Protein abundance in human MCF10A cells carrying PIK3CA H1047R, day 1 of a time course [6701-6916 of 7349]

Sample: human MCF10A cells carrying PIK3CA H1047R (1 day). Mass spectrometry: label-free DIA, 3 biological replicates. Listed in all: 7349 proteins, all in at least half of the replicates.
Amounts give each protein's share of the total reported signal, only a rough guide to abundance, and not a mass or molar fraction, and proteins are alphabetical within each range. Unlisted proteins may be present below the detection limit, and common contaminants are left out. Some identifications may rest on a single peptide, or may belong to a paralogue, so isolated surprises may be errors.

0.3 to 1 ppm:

| Gene | Protein name |
| --- | --- |
| A4GALT | Lactosylceramide 4-alpha-galactosyltransferase |
| AASS | Alpha-aminoadipic semialdehyde synthase, mitochondrial |
| ABCD1 | ATP-binding cassette sub-family D member 1 |
| ABHD17C | Alpha/beta hydrolase domain-containing protein 17C |
| ADAMTS19 | A disintegrin and metalloproteinase with thrombospondin motifs 19 |
| ADAT3 | Probable inactive tRNA-specific adenosine deaminase-like protein 3 |
| ADCK1 | AarF domain-containing protein kinase 1 |
| AHDC1 | Transcription factor Gibbin |
| AMACR | Alpha-methylacyl-CoA racemase |
| ANKRD13D | Ankyrin repeat domain-containing protein 13D |
| ANKRD31 | Ankyrin repeat domain-containing protein 31 |
| ANTXR1 | Anthrax toxin receptor 1 |
| AP1AR | AP-1 complex-associated regulatory protein |
| APH1B | Gamma-secretase subunit APH-1B |
| ARHGAP21 | Rho GTPase-activating protein 21 |
| ARHGEF28 | Rho guanine nucleotide exchange factor 28 |
| ARID4B | AT-rich interactive domain-containing protein 4B |
| ASB1 | Ankyrin repeat and SOCS box protein 1 |
| ASNSD1 | Asparagine synthetase domain-containing protein 1 |
| ASPHD1 | Aspartate beta-hydroxylase domain-containing protein 1 |
| ASXL2 | Putative Polycomb group protein ASXL2 |
| ATP11B | Phospholipid-transporting ATPase IF |
| ATP7A | Copper-transporting ATPase 1 |
| AZGP1 | Zinc-alpha-2-glycoprotein |
| BAG2 | BAG family molecular chaperone regulator 2 |
| BANP | Protein BANP |
| BMP1 | Bone morphogenetic protein 1 |
| BNC1 | Zinc finger protein basonuclin-1 |
| BRMS1L | Breast cancer metastasis-suppressor 1-like protein |
| C19orf12 | Protein C19orf12 |
| C1orf174 | UPF0688 protein C1orf174 |
| C2CD2L | Phospholipid transfer protein C2CD2L |
| C2CD3 | C2 domain-containing protein 3 |
| CAMK1D | Calcium/calmodulin-dependent protein kinase type 1D |
| CAMKK1 | Calcium/calmodulin-dependent protein kinase kinase 1 |
| CAMKMT | Calmodulin-lysine N-methyltransferase |
| CCDC91 | Coiled-coil domain-containing protein 91 |
| CCNB2 | G2/mitotic-specific cyclin-B2 |
| CD99L2 | CD99 antigen-like protein 2 |
| CDCA5 | Sororin |
| CDYL2 | Chromodomain Y-like protein 2 |
| CEBPD | CCAAT/enhancer-binding protein delta |
| CELSR2 | Cadherin EGF LAG seven-pass G-type receptor 2 |
| CEP44 | Centrosomal protein of 44 kDa |
| CEP78 | Centrosomal protein of 78 kDa |
| CES1 | Liver carboxylesterase 1 |
| CETN3 | Centrin-3 |
| CFAP97 | Cilia- and flagella-associated protein 97 |
| CHST12 | Carbohydrate sulfotransferase 12 |
| COX10 | Protoheme IX farnesyltransferase, mitochondrial |
| CSF3 | Granulocyte colony-stimulating factor |
| CUEDC2 | CUE domain-containing protein 2 |
| CYREN | Cell cycle regulator of non-homologous end joining |
| DDIT4 | DNA damage-inducible transcript 4 protein |
| DENND2D | DENN domain-containing protein 2D |
| DGLUCY | D-glutamate cyclase, mitochondrial |
| DGUOK | Deoxyguanosine kinase, mitochondrial |
| DMD | Dystrophin |
| DMTN | Dematin |
| DNAJC25-GNG10 | Guanine nucleotide-binding protein subunit gamma |
| DOCK8 | Dedicator of cytokinesis protein 8 |
| DOK1 | Docking protein 1 |
| DSCC1 | Sister chromatid cohesion protein DCC1 |
| DYNC2I2 | Cytoplasmic dynein 2 intermediate chain 2 |
| EIF4EBP2 | Eukaryotic translation initiation factor 4E-binding protein 2 |
| ELF3 | ETS-related transcription factor Elf-3 |
| ENGASE | Cytosolic endo-beta-N-acetylglucosaminidase |
| ENTPD2 | Ectonucleoside triphosphate diphosphohydrolase 2 |
| ENTR1 | Endosome-associated-trafficking regulator 1 |
| ERBB3 | Receptor tyrosine-protein kinase erbB-3 |
| ERCC1 | DNA excision repair protein ERCC-1 |
| ESPN | Espin |
| FADS1 | Acyl-CoA (8-3)-desaturase |
| FAM13A | Protein FAM13A |
| FAM168A | Protein FAM168A |
| FAM20C | Extracellular serine/threonine protein kinase FAM20C |
| FAM53C | Protein FAM53C |
| FANCD2 | Fanconi anemia group D2 protein |
| FAT2 | Protocadherin Fat 2 |
| FBRS | Probable fibrosin-1 |
| FBXO4 | F-box only protein 4 |
| FBXW2 | F-box/WD repeat-containing protein 2 |
| FHIP1B | FHF complex subunit HOOK-interacting protein 1B |
| FKBP7 | Peptidyl-prolyl cis-trans isomerase FKBP7 |
| FLVCR1 | Choline/ethanolamine transporter FLVCR1 |
| GABPB1 | GA-binding protein subunit beta-1 |
| GDPGP1 | GDP-D-glucose phosphorylase 1 |
| GLIPR2 | Golgi-associated plant pathogenesis-related protein 1 |
| GMEB1 | Glucocorticoid modulatory element-binding protein 1 |
| GNA14 | Guanine nucleotide-binding protein subunit alpha-14 |
| GNPTG | N-acetylglucosamine-1-phosphotransferase subunit gamma |
| GSTT2 | Glutathione transferase |
| GTPBP8 | GTP-binding protein 8 |
| GTSE1 | G2 and S phase-expressed protein 1 |
| HCFC2 | Host cell factor 2 |
| HDGFL3 | Hepatoma-derived growth factor-related protein 3 |
| HERC2P3 | Putative HERC2-like protein 3 |
| HIRIP3 | HIRA-interacting protein 3 |
| HLA-E | HLA class I histocompatibility antigen, alpha chain E |
| HSPB8 | Heat shock protein beta-8 |
| IBTK | Inhibitor of Bruton tyrosine kinase |
| IFT56 | Intraflagellar transport protein 56 |
| IGLL1 | Immunoglobulin lambda-like polypeptide 1 |
| INO80 | Chromatin-remodeling ATPase INO80 |
| ITGB8 | Integrin beta-8 |
| ITPKB | Inositol-trisphosphate 3-kinase B |
| KDF1 | Keratinocyte differentiation factor 1 |
| KDM4B | Lysine-specific demethylase 4B |
| KHNYN | Protein KHNYN |
| KIF15 | Kinesin-like protein KIF15 |
| KIZ | Centrosomal protein kizuna |
| KLHL36 | Kelch-like protein 36 |
| KMT2B | Histone-lysine N-methyltransferase 2B |
| KMT2D | Histone-lysine N-methyltransferase 2D |
| KYAT1 | Kynurenine--oxoglutarate transaminase 1 |
| LDB1 | LIM domain-binding protein 1 |
| LNX2 | Ligand of Numb protein X 2 |
| MAGI3 | Membrane-associated guanylate kinase, WW and PDZ domain-containing protein 3 |
| MAML1 | Mastermind-like protein 1 |
| MANBA | Beta-mannosidase |
| MECOM | Histone-lysine N-methyltransferase MECOM |
| MED13L | Mediator of RNA polymerase II transcription subunit 13-like |
| MMP24OS | Protein MMP24OS |
| MROH2A | Maestro heat-like repeat-containing protein family member 2A |
| MTCL2 | Microtubule cross-linking factor 2 |
| MYL5 | Myosin light chain 5 |
| MZT2A | Mitotic-spindle organizing protein 2A |
| NME6 | Nucleoside diphosphate kinase 6 |
| NUDT18 | 8-oxo-dGDP phosphatase NUDT18 |
| OCC1 | Overexpressed in colon carcinoma 1 protein |
| ORAI1 | Calcium release-activated calcium channel protein 1 |
| OXLD1 | Oxidoreductase-like domain-containing protein 1 |
| PAN2 | PAN2-PAN3 deadenylation complex catalytic subunit PAN2 |
| PAXIP1 | PAX-interacting protein 1 |
| PEX1 | Peroxisomal ATPase PEX1 |
| PEX13 | Peroxisomal membrane protein PEX13 |
| PGM5 | Phosphoglucomutase-like protein 5 |
| PIGN | GPI ethanolamine phosphate transferase 1 |
| PIGX | GPI alpha-1,4-mannosyltransferase I, stabilizing subunit |
| PITPNM3 | Membrane-associated phosphatidylinositol transfer protein 3 |
| PMEPA1 | Protein TMEPAI |
| POLD4 | DNA polymerase delta subunit 4 |
| POLR3H | DNA-directed RNA polymerase III subunit RPC8 |
| PPP1R16A | Protein phosphatase 1 regulatory subunit 16A |
| PPT2 | HCG1999928, isoform CRA_a |
| PRELID3B | PRELI domain containing protein 3B |
| PSCA | Prostate stem cell antigen |
| PTOV1 | Prostate tumor-overexpressed gene 1 protein |
| PWWP2B | PWWP domain-containing protein 2B |
| QSER1 | Glutamine and serine-rich protein 1 |
| RAB20 | Ras-related protein Rab-20 |
| RASA2 | Ras GTPase-activating protein 2 |
| RBMX2 | RNA-binding motif protein, X-linked 2 |
| RCHY1 | RING finger and CHY zinc finger domain-containing protein 1 |
| RILP | Rab-interacting lysosomal protein |
| RNF5 | E3 ubiquitin-protein ligase RNF5 |
| ROMO1 | Reactive oxygen species modulator 1 |
| RPAP2 | Putative RNA polymerase II subunit B1 CTD phosphatase RPAP2 |
| RPUSD1 | RNA pseudouridylate synthase domain-containing protein 1 |
| RSBN1 | Lysine-specific demethylase 9 |
| SHANK3 | SH3 and multiple ankyrin repeat domains protein 3 |
| SIDT2 | SID1 transmembrane family member 2 |
| SLC16A7 | Monocarboxylate transporter 2 |
| SLC25A39 | Mitochondrial glutathione transporter SLC25A39 |
| SLC37A4 | Glucose-6-phosphate exchanger SLC37A4 |
| SLC6A6 | Sodium- and chloride-dependent taurine transporter |
| SMIM11 | Small integral membrane protein 11 |
| SMIM13 | Small integral membrane protein 13 |
| SMPD2 | Sphingomyelin phosphodiesterase 2 |
| SNAP47 | Synaptosomal-associated protein 47 |
| SNAPC4 | snRNA-activating protein complex subunit 4 |
| SNRNP35 | U11/U12 small nuclear ribonucleoprotein 35 kDa protein |
| SNX30 | Sorting nexin-30 |
| SPAG5 | Sperm-associated antigen 5 |
| SPATA33 | Spermatogenesis-associated protein 33 |
| SRSF8 | Serine/arginine-rich splicing factor 8 |
| SULT1E1 | Sulfotransferase 1E1 |
| TAF12 | Transcription initiation factor TFIID subunit 12 |
| TASP1 | Threonine aspartase 1 |
| TATDN3 | Deoxyribonuclease TATDN3 |
| TBCEL | Tubulin-specific chaperone cofactor E-like protein |
| TCEAL1 | Transcription elongation factor A protein-like 1 |
| TFPI | Tissue factor pathway inhibitor |
| THAP11 | THAP domain-containing protein 11 |
| TMEM231 | Transmembrane protein 231 |
| TONSL | Tonsoku-like protein |
| TPRN | Taperin |
| TRAF3IP1 | TRAF3-interacting protein 1 |
| TRAV18 | T cell receptor alpha variable 18 |
| TRIM13 | E3 ubiquitin-protein ligase TRIM13 |
| TRMT13 | tRNA:m(4)X modification enzyme TRM13 homolog |
| TTC12 | Tetratricopeptide repeat protein 12 |
| TTLL7 | Tubulin polyglutamylase TTLL7 |
| TYK2 | Non-receptor tyrosine-protein kinase TYK2 |
| UBE2E3 | Ubiquitin-conjugating enzyme E2 E3 |
| UNC13B | Protein unc-13 homolog B |
| USF2 | Upstream stimulatory factor 2 |
| USP30 | Ubiquitin carboxyl-terminal hydrolase 30 |
| VAMP4 | Vesicle-associated membrane protein 4 |
| VTCN1 | V-set domain-containing T-cell activation inhibitor 1 |
| WDFY3 | WD repeat and FYVE domain-containing protein 3 |
| WDR89 | WD repeat-containing protein 89 |
| WRN | Bifunctional 3'-5' exonuclease/ATP-dependent helicase WRN |
| YAE1 | Protein YAE1 homolog |
| ZBTB21 | Zinc finger and BTB domain-containing protein 21 |
| ZBTB33 | Transcriptional regulator Kaiso |
| ZC3H12C | Probable ribonuclease ZC3H12C |
| ZCCHC3 | Zinc finger CCHC domain-containing protein 3 |
| ZFHX3 | Zinc finger homeobox protein 3 |
| ZNF131 | Zinc finger protein 131 |
| ZNF141 | Zinc finger protein 141 |
| ZNF143 | Zinc finger protein 143 |
| ZNF217 | Zinc finger protein 217 |
| ZNF525/ZNF813 | Zinc finger protein 525 |
| ZNF579 | Zinc finger protein 579 |
| ZNF768 | Zinc finger protein 768 |